**Macaca fascicularis GSTO1 (Glutathione S-transferase omega) [C0SJM5]**

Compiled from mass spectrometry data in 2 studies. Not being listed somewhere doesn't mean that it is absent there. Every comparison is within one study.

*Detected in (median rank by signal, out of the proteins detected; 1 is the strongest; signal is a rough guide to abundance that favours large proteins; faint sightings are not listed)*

spinal cord: no. 720 of 5200 (1 study)
cerebral cortex: no. 1000 of 5300 (1 study)

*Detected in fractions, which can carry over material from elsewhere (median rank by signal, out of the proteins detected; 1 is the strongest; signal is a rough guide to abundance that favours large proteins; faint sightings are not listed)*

cerebral cortex, synaptosomes: no. 1200 of 7900 (1 study)